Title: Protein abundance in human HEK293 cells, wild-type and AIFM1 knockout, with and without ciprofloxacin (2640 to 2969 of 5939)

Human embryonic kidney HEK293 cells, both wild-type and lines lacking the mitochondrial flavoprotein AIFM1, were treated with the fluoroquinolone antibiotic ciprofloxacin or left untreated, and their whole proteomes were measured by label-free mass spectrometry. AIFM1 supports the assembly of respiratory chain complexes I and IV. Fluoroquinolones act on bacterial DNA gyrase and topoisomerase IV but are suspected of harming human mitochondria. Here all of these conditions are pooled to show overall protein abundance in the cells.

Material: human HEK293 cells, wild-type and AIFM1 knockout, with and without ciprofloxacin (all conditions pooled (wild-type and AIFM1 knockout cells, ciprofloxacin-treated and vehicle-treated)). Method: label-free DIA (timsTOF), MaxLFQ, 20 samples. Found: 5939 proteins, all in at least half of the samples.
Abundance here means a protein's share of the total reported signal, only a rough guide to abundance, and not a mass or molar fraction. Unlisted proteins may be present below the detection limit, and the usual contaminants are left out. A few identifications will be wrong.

MAP7 domain-containing protein 2 (MAP7D2): 59 ppm; Cell division cycle 7-related protein kinase (CDC7): 59 ppm; Ribosome maturation protein SBDS (SBDS): 59 ppm; rRNA N(6)-adenosine-methyltransferase METTL5 (METTL5): 59 ppm; VPS35 endosomal protein-sorting factor-like (VPS35L): 59 ppm; Gelsolin (GSN): 59 ppm; Ras-related protein Rab-6B (RAB6B): 59 ppm; Partitioning defective 3 homolog (PARD3): 59 ppm; Long-chain-fatty-acid--CoA ligase 1 (ACSL1): 59 ppm; Tubulin-specific chaperone A (TBCA): 59 ppm; Quinone oxidoreductase PIG3 (TP53I3): 59 ppm; Dual specificity mitogen-activated protein kinase kinase 3 (MAP2K3): 59 ppm; Cell division cycle protein 16 homolog (CDC16): 59 ppm; Ataxin-10 (ATXN10): 59 ppm; Annexin A11 (ANXA11): 59 ppm; Chloride intracellular channel protein 4 (CLIC4): 59 ppm; Casein kinase I isoform alpha (CSNK1A1): 59 ppm; Large ribosomal subunit protein bL20m (MRPL20): 59 ppm; Epiplakin (EPPK1): 59 ppm; DnaJ homolog subfamily C member 10 (DNAJC10): 59 ppm; Regulation of nuclear pre-mRNA domain-containing protein 1A (RPRD1A): 59 ppm; Protein odr-4 homolog (ODR4): 59 ppm; Regulation of nuclear pre-mRNA domain-containing protein 2 (RPRD2): 59 ppm; Centrosomal protein of 97 kDa (CEP97): 58 ppm; E3 ubiquitin-protein ligase HERC2 (HERC2): 58 ppm; GPI-anchor transamidase component PIGT (PIGT): 58 ppm; A-kinase anchor protein 13 (AKAP13): 58 ppm; Nuclear cap-binding protein subunit 3 (NCBP3): 58 ppm; ATPase MORC2 (MORC2): 58 ppm; ATPase family AAA domain-containing protein 3B (ATAD3B): 58 ppm.
Leucine-rich repeat and WD repeat-containing protein 1 (LRWD1): 58 ppm; Nectin-2 (NECTIN2): 58 ppm; Melanoma-associated antigen D4 (MAGED4): 58 ppm; Signal-induced proliferation-associated protein 1 (SIPA1): 58 ppm; tRNA-splicing endonuclease subunit Sen34 (TSEN34): 58 ppm; Trafficking protein particle complex subunit 12 (TRAPPC12): 58 ppm; Myosin phosphatase Rho-interacting protein (MPRIP): 58 ppm; Reduced folate transporter (SLC19A1): 58 ppm; Anillin (ANLN): 58 ppm; Stomatin (STOM): 58 ppm; Alpha-actinin-4 (ACTN4): 58 ppm; Histone lysine demethylase PHF8 (PHF8): 58 ppm; Cytokine receptor-like factor 3 (CRLF3): 58 ppm; Nucleolar protein 14 (NOP14): 58 ppm; SCY1-like protein 2 (SCYL2): 58 ppm; Protein-lysine N-trimethyltransferase SMYD5 (SMYD5): 58 ppm; Neuroblast differentiation-associated protein AHNAK (AHNAK): 58 ppm; F-box only protein 7 (FBXO7): 58 ppm; Pre-mRNA cleavage complex 2 protein Pcf11 (PCF11): 58 ppm; mRNA export factor RAE1 (RAE1): 58 ppm; GPI ethanolamine phosphate transferase 2, catalytic subunit (PIGG): 58 ppm; Exportin-4 (XPO4): 58 ppm; Mediator of RNA polymerase II transcription subunit 18 (MED18): 58 ppm; Transcription initiation factor TFIID subunit 2 (TAF2): 58 ppm; Conserved oligomeric Golgi complex subunit 1 (COG1): 58 ppm; Activating signal cointegrator 1 (TRIP4): 57 ppm; Small COPII coat GTPase SAR1B (SAR1B): 57 ppm; Fas apoptotic inhibitory molecule 1 (FAIM): 57 ppm; SH3 and PX domain-containing protein 2A (SH3PXD2A): 57 ppm; General transcription factor IIH subunit 2 (GTF2H2/GTF2H2C): 57 ppm.
Beta-1,4-glucuronyltransferase 1 (B4GAT1): 57 ppm; RNA polymerase II-associated protein 3 (RPAP3): 57 ppm; Protein Dr1 (DR1): 57 ppm; STARD3 N-terminal-like protein (STARD3NL): 57 ppm; Vacuolar protein sorting-associated protein 11 homolog (VPS11): 57 ppm; DAZ-associated protein 1 (DAZAP1): 57 ppm; Inactive tyrosine-protein kinase 7 (PTK7): 57 ppm; DDB1- and CUL4-associated factor 16 (DCAF16): 57 ppm; Beta-hexosaminidase subunit alpha (HEXA): 57 ppm; Coxsackievirus and adenovirus receptor (CXADR): 57 ppm; FUN14 domain-containing protein 2 (FUNDC2): 57 ppm; Integrator complex subunit 9 (INTS9): 57 ppm; B-cell CLL/lymphoma 7 protein family member A (BCL7A): 57 ppm; Exosome complex component RRP42 (EXOSC7): 57 ppm; Kinesin heavy chain isoform 5C (KIF5C): 57 ppm; Signal recognition particle receptor subunit beta (SRPRB): 57 ppm; Protein VAC14 homolog (VAC14): 57 ppm; DmX-like protein 2 (DMXL2): 56 ppm; E3 ubiquitin-protein ligase UBR1 (UBR1): 56 ppm; DDB1- and CUL4-associated factor 6 (DCAF6): 56 ppm; Integrator complex subunit 1 (INTS1): 56 ppm; Bridge-like lipid transfer protein family member 3A (BLTP3A): 56 ppm; Transcription termination factor 4, mitochondrial (MTERF4): 56 ppm; Protein ecdysoneless homolog (ECD): 56 ppm; Histone-lysine N-methyltransferase SETMAR (SETMAR): 56 ppm; Apoptosis-stimulating of p53 protein 2 (TP53BP2): 56 ppm; Testis-specific Y-encoded-like protein 1 (TSPYL1): 56 ppm; Testis-expressed protein 10 (TEX10): 56 ppm; Dual specificity protein phosphatase 12 (DUSP12): 56 ppm; Serine/threonine-protein kinase TAO1 (TAOK1): 56 ppm.
Transcriptional adapter 2-beta (TADA2B): 56 ppm; RNA polymerase-associated protein LEO1 (LEO1): 56 ppm; Translational activator of cytochrome c oxidase 1 (TACO1): 56 ppm; Transcription termination factor 2 (TTF2): 56 ppm; Exocyst complex component 8 (EXOC8): 56 ppm; Sphingolipid delta(4)-desaturase DES1 (DEGS1): 56 ppm; Beta-catenin-like protein 1 (CTNNBL1): 56 ppm; DIS3-like exonuclease 1 (DIS3L): 56 ppm; ADP-ribosylation factor GTPase-activating protein 3 (ARFGAP3): 56 ppm; Serine/threonine-protein kinase VRK2 (VRK2): 56 ppm; Serine/threonine-protein kinase ATR (ATR): 56 ppm; Serine/threonine-protein phosphatase 6 regulatory ankyrin repeat subunit A (ANKRD28): 56 ppm; Endoplasmic reticulum membrane protein complex subunit 7 (EMC7): 56 ppm; Probable ATP-dependent RNA helicase DDX10 (DDX10): 56 ppm; Probable E3 ubiquitin-protein ligase HERC1 (HERC1): 56 ppm; RB1-inducible coiled-coil protein 1 (RB1CC1): 55 ppm; DNA repair endonuclease XPF (ERCC4): 55 ppm; Flotillin-2 (FLOT2): 55 ppm; Carboxyl-terminal PDZ ligand of neuronal nitric oxide synthase protein (NOS1AP): 55 ppm; DNA-directed RNA polymerase I subunit RPA1 (POLR1A): 55 ppm; Threonine--tRNA ligase 2, cytoplasmic (TARS3): 55 ppm; Nuclear RNA export factor 1 (NXF1): 55 ppm; Mitochondrial import inner membrane translocase subunit Tim29 (TIMM29): 55 ppm; Acyl-CoA:lysophosphatidylglycerol acyltransferase 1 (LPGAT1): 55 ppm; cAMP-dependent protein kinase type II-beta regulatory subunit (PRKAR2B): 55 ppm; DENN domain-containing protein 4C (DENND4C): 55 ppm; tRNA methyltransferase 10 homolog C (TRMT10C): 55 ppm; Ribosome-releasing factor 2, mitochondrial (GFM2): 55 ppm; Isoaspartyl peptidase/L-asparaginase (ASRGL1): 55 ppm; Formin-binding protein 4 (FNBP4): 55 ppm.
Nucleoporin NDC1 (NDC1): 55 ppm; Activating molecule in BECN1-regulated autophagy protein 1 (AMBRA1): 55 ppm; Protein phosphatase 1A (PPM1A): 55 ppm; Active breakpoint cluster region-related protein (ABR): 55 ppm; Obscurin-like protein 1 (OBSL1): 55 ppm; TBC1 domain family member 10B (TBC1D10B): 55 ppm; Adenylyltransferase and sulfurtransferase MOCS3 (MOCS3): 55 ppm; DNA-directed RNA polymerase, mitochondrial (POLRMT): 55 ppm; Endophilin-B1 (SH3GLB1): 55 ppm; ER membrane protein complex subunit 10 (EMC10): 55 ppm; Centrosomal protein of 85 kDa (CEP85): 55 ppm; Pseudouridylate synthase 1 homolog (PUS1): 55 ppm; Retrotransposon Gag-like protein 8C (RTL8C): 55 ppm; Phosphofurin acidic cluster sorting protein 1 (PACS1): 55 ppm; m7GpppN-mRNA hydrolase (DCP2): 55 ppm; Kinesin-like protein KIF7 (KIF7): 55 ppm; ER membrane protein complex subunit 3 (EMC3): 55 ppm; N-terminal kinase-like protein (SCYL1): 55 ppm; UPF0489 protein C5orf22 (C5orf22): 55 ppm; Zinc finger C3H1 domain-containing protein (ZFC3H1): 55 ppm; Eukaryotic translation initiation factor 2D (EIF2D): 55 ppm; Junction-mediating and -regulatory protein (JMY): 55 ppm; Geranylgeranyl transferase type-1 subunit beta (PGGT1B): 55 ppm; Protein PAXX (PAXX): 55 ppm; Prolyl endopeptidase-like (PREPL): 54 ppm; Huntingtin-interacting protein 1-related protein (HIP1R): 54 ppm; Archaemetzincin-2 (AMZ2): 54 ppm; Protein kinase C alpha type (PRKCA): 54 ppm; Peptide-N(4)-(N-acetyl-beta-glucosaminyl)asparagine amidase (NGLY1): 54 ppm; Liprin-beta-1 (PPFIBP1): 54 ppm.
Intermembrane lipid transfer protein VPS13B (VPS13B): 54 ppm; RING-type E3 ubiquitin-protein ligase PPIL2 (PPIL2): 54 ppm; Zinc finger protein 92 (ZNF92): 54 ppm; ATP-binding cassette sub-family B member 10, mitochondrial (ABCB10): 54 ppm; Centrosomal protein of 135 kDa (CEP135): 54 ppm; Isopentenyl-diphosphate Delta-isomerase 1 (IDI1): 54 ppm; PDZ domain-containing protein GIPC1 (GIPC1): 54 ppm; Trimethylguanosine synthase (TGS1): 54 ppm; SURP and G-patch domain-containing protein 2 (SUGP2): 54 ppm; GTPase HRas (HRAS): 54 ppm; U4/U6.U5 tri-snRNP-associated protein 1 (SART1): 54 ppm; Scavenger receptor class F member 2 (SCARF2): 54 ppm; SLIT-ROBO Rho GTPase-activating protein 2 (SRGAP2): 54 ppm; Tudor domain-containing protein 7 (TDRD7): 54 ppm; Zinc finger CCCH domain-containing protein 4 (ZC3H4): 54 ppm; Egl nine homolog 1 (EGLN1): 54 ppm; WD repeat-containing protein 54 (WDR54): 54 ppm; Ankyrin repeat and IBR domain-containing protein 1 (ANKIB1): 54 ppm; Protein RUFY3 (RUFY3): 54 ppm; Mitochondrial amidoxime reducing component 2 (MTARC2): 54 ppm; U4/U6 small nuclear ribonucleoprotein Prp31 (PRPF31): 54 ppm; Dysbindin (DTNBP1): 54 ppm; Guanine nucleotide-binding protein G(i) subunit alpha-2 (GNAI2): 54 ppm; Protein O-mannosyl-transferase TMTC3 (TMTC3): 54 ppm; Intraflagellar transport protein 25 homolog (IFT25): 54 ppm; Beta-glucuronidase (GUSB): 54 ppm; Centrosomal protein of 78 kDa (CEP78): 54 ppm; Mitochondrial genome maintenance exonuclease 1 (MGME1): 54 ppm; Mothers against decapentaplegic homolog 4 (SMAD4): 54 ppm; Sacsin (SACS): 54 ppm.
NADPH:adrenodoxin oxidoreductase, mitochondrial (FDXR): 54 ppm; Small ribosomal subunit protein uS2m (MRPS2): 54 ppm; C-terminal-binding protein 1 (CTBP1): 54 ppm; Beta-hexosaminidase subunit beta (HEXB): 54 ppm; E3 ubiquitin-protein ligase TRIM32 (TRIM32): 53 ppm; BRI3-binding protein (BRI3BP): 53 ppm; NFATC2-interacting protein (NFATC2IP): 53 ppm; DNA repair protein XRCC4 (XRCC4): 53 ppm; Rab GTPase-activating protein 1-like (RABGAP1L): 53 ppm; Sestrin-2 (SESN2): 53 ppm; Amyloid beta precursor protein binding family B member 1 (APBB1): 53 ppm; Pre-mRNA-splicing factor CWC22 homolog (CWC22): 53 ppm; Small acidic protein (SMAP): 53 ppm; Protein FAN (NSMAF): 53 ppm; WD repeat-containing protein 37 (WDR37): 53 ppm; Reticulon-1 (RTN1): 53 ppm; EARP and GARP complex-interacting protein 1 (EIPR1): 53 ppm; Protein angel homolog 2 (ANGEL2): 53 ppm; Glutamine--fructose-6-phosphate aminotransferase [isomerizing] 2 (GFPT2): 53 ppm; Huntingtin-interacting protein 1 (HIP1): 53 ppm; Ribosomal protein S6 kinase alpha-5 (RPS6KA5): 53 ppm; Protein Spindly (SPDL1): 53 ppm; Perilipin-3 (PLIN3): 53 ppm; Pre-B-cell leukemia transcription factor-interacting protein 1 (PBXIP1): 53 ppm; Bromodomain adjacent to zinc finger domain protein 1A (BAZ1A): 53 ppm; Mitogen-activated protein kinase 3 (MAPK3): 53 ppm; Integrin beta-1 (ITGB1): 53 ppm; V-type proton ATPase subunit S1 (ATP6AP1): 53 ppm; Probable E3 ubiquitin-protein ligase HERC4 (HERC4): 53 ppm; WD repeat and FYVE domain-containing protein 3 (WDFY3): 53 ppm.
Mediator of RNA polymerase II transcription subunit 16 (MED16): 53 ppm; Cyclin-T1 (CCNT1): 53 ppm; CDK5 regulatory subunit-associated protein 2 (CDK5RAP2): 53 ppm; Mitochondrial adenyl nucleotide antiporter SLC25A25 (SLC25A25): 53 ppm; BAG family molecular chaperone regulator 2 (BAG2): 53 ppm; Uncharacterized protein KIAA0930 (KIAA0930): 53 ppm; Pleckstrin homology domain-containing family A member 5 (PLEKHA5): 53 ppm; DNA topoisomerase 2-beta (TOP2B): 53 ppm; Spectrin alpha chain, non-erythrocytic 1 (SPTAN1): 53 ppm; Centrosomal protein of 55 kDa (CEP55): 52 ppm; Pericentrin (PCNT): 52 ppm; Protein PRRC2A (PRRC2A): 52 ppm; Carnitine O-palmitoyltransferase 1, liver isoform (CPT1A): 52 ppm; Ran-binding protein 10 (RANBP10): 52 ppm; RNA N(6)-adenosine-methyltransferase METTL16 (METTL16): 52 ppm; E3 ubiquitin-protein ligase RNF114 (RNF114): 52 ppm; Vacuolar protein sorting-associated protein 45 (VPS45): 52 ppm; Protein phosphatase methylesterase 1 (PPME1): 52 ppm; Hydroxymethylglutaryl-CoA synthase, cytoplasmic (HMGCS1): 52 ppm; Thioredoxin-related transmembrane protein 4 (TMX4): 52 ppm; Catenin beta-1 (CTNNB1): 52 ppm; Thioredoxin, mitochondrial (TXN2): 52 ppm; Derlin-2 (DERL2): 52 ppm; Target of EGR1 protein 1 (TOE1): 52 ppm; Serine/threonine-protein kinase RIO3 (RIOK3): 52 ppm; NAD(P)H-hydrate epimerase (NAXE): 52 ppm; Phosphatidate cytidylyltransferase, mitochondrial (TAMM41): 52 ppm; Activity-dependent neuroprotector homeobox protein (ADNP): 52 ppm; Pleiotropic regulator 1 (PLRG1): 52 ppm; Adenosine 5'-monophosphoramidase HINT2 (HINT2): 52 ppm.
Glutamyl-tRNA(Gln) amidotransferase subunit A, mitochondrial (QRSL1): 52 ppm; Nucleoporin SEH1 (SEH1L): 52 ppm; N-acetylgalactosaminyltransferase 7 (GALNT7): 52 ppm; Reticulophagy regulator 3 (RETREG3): 52 ppm; Sister chromatid cohesion protein DCC1 (DSCC1): 52 ppm; Tubulin-specific chaperone E (TBCE): 52 ppm; Phosphomannomutase 2 (PMM2): 52 ppm; Phosphatidylserine decarboxylase proenzyme, mitochondrial (PISD): 52 ppm; NF-kappa-B inhibitor-interacting Ras-like protein 2 (NKIRAS2): 52 ppm; Vacuolar protein sorting-associated protein 33B (VPS33B): 52 ppm; Ribosome biogenesis protein BMS1 homolog (BMS1): 52 ppm; pre-mRNA 3' end processing protein WDR33 (WDR33): 52 ppm; Endoplasmic reticulum-Golgi intermediate compartment protein 2 (ERGIC2): 52 ppm; Trafficking protein particle complex subunit 13 (TRAPPC13): 52 ppm; DNA topoisomerase 2-alpha (TOP2A): 52 ppm; Protein arginine N-methyltransferase 7 (PRMT7): 52 ppm; Tetratricopeptide repeat protein 28 (TTC28): 52 ppm; Leukocyte elastase inhibitor (SERPINB1): 52 ppm; DNA topoisomerase 3-alpha (TOP3A): 52 ppm; IQ motif and SEC7 domain-containing protein 1 (IQSEC1): 52 ppm; AP-3 complex subunit mu-2 (AP3M2): 51 ppm; RNA-binding protein Musashi homolog 2 (MSI2): 51 ppm; STING ER exit protein (STEEP1): 51 ppm; Amphiphysin (AMPH): 51 ppm; Endoplasmic reticulum-Golgi intermediate compartment protein 1 (ERGIC1): 51 ppm; Anaphase-promoting complex subunit 4 (ANAPC4): 51 ppm; Dual specificity mitogen-activated protein kinase kinase 2 (MAP2K2): 51 ppm; Serine/threonine-protein kinase RIO2 (RIOK2): 51 ppm; Adenylate kinase isoenzyme 1 (AK1): 51 ppm; mRNA cap guanine-N(7) methyltransferase (RNMT): 51 ppm.
Ubiquitin carboxyl-terminal hydrolase CYLD (CYLD): 51 ppm; N-acylneuraminate cytidylyltransferase (CMAS): 51 ppm; GDP-fucose protein O-fucosyltransferase 2 (POFUT2): 51 ppm; Sarcolemmal membrane-associated protein (SLMAP): 51 ppm; N(6)-adenosine-methyltransferase non-catalytic subunit METTL14 (METTL14): 51 ppm; Pogo transposable element with ZNF domain (POGZ): 51 ppm; Surfeit locus protein 1 (SURF1): 51 ppm; CCR4-NOT transcription complex subunit 8 (CNOT8): 51 ppm; tRNA pseudouridine(38/39) synthase (PUS3): 51 ppm; Ribonuclease P protein subunit p14 (RPP14): 51 ppm; RRP15-like protein (RRP15): 51 ppm; tRNA-splicing endonuclease subunit Sen54 (TSEN54): 51 ppm; Erythroid differentiation-related factor 1 (EDRF1): 51 ppm; Coiled-coil domain-containing protein 186 (CCDC186): 51 ppm; A-kinase anchor protein 8 (AKAP8): 51 ppm; Tight junction protein 1 (TJP1): 51 ppm; Centromere protein F (CENPF): 51 ppm; Echinoderm microtubule-associated protein-like 1 (EML1): 51 ppm; U7 snRNA-associated Sm-like protein LSm10 (LSM10): 51 ppm; Switch-associated protein 70 (SWAP70): 51 ppm; pre-rRNA 2'-O-ribose RNA methyltransferase FTSJ3 (FTSJ3): 51 ppm; Cell cycle checkpoint control protein RAD9A (RAD9A): 51 ppm; Signal recognition particle subunit SRP72 (SRP72): 51 ppm; Protein archease (ZBTB8OS): 51 ppm; Translation machinery-associated protein 7 (TMA7): 51 ppm; Transcription initiation factor IIB (GTF2B): 51 ppm; CCAAT/enhancer-binding protein zeta (CEBPZ): 51 ppm; S-phase kinase-associated protein 2 (SKP2): 51 ppm; Protein regulator of cytokinesis 1 (PRC1): 51 ppm; Histone-lysine N-methyltransferase 2D (KMT2D): 50 ppm.
2-hydroxyacyl-CoA lyase 2 (ILVBL): 50 ppm; Ataxin-2 (ATXN2): 50 ppm; Target of rapamycin complex subunit LST8 (MLST8): 50 ppm; Proline-rich protein PRCC (PRCC): 50 ppm; Coiled-coil and C2 domain-containing protein 1A (CC2D1A): 50 ppm; Sodium-coupled neutral amino acid symporter 2 (SLC38A2): 50 ppm; Scaffold attachment factor B1 (SAFB): 50 ppm; Palmitoyltransferase ZDHHC17 (ZDHHC17): 50 ppm; Exosome complex component CSL4 (EXOSC1): 50 ppm; Integral membrane protein GPR180 (GPR180): 50 ppm; A-kinase anchor protein 11 (AKAP11): 50 ppm; Thiol S-methyltransferase TMT1B (TMT1B): 50 ppm; Rho GTPase-activating protein 35 (ARHGAP35): 50 ppm; Disintegrin and metalloproteinase domain-containing protein 10 (ADAM10): 50 ppm; TAF6-like RNA polymerase II p300/CBP-associated factor-associated factor 65 kDa subunit 6L (TAF6L): 50 ppm; NADH dehydrogenase [ubiquinone] 1 alpha subcomplex subunit 10, mitochondrial (NDUFA10): 50 ppm; Protein ENL (MLLT1): 50 ppm; Sorting nexin-5 (SNX5): 50 ppm; Signal transducer and activator of transcription 2 (STAT2): 50 ppm; Microtubule-associated protein 1S (MAP1S): 50 ppm; WD repeat-containing protein 43 (WDR43): 50 ppm; Transducin-like enhancer protein 4 (TLE4): 50 ppm; Nucleoside diphosphate kinase, mitochondrial (NME4): 50 ppm; Serine/threonine-protein phosphatase 6 regulatory subunit 2 (PPP6R2): 50 ppm; EGF domain-specific O-linked N-acetylglucosamine transferase (EOGT): 50 ppm; N-acetylglucosamine-6-sulfatase (GNS): 50 ppm; AP-1 complex subunit gamma-like 2 (AP1G2): 50 ppm; Cartilage-associated protein (CRTAP): 50 ppm; Cullin-7 (CUL7): 50 ppm; Synaptosomal-associated protein 47 (SNAP47): 50 ppm.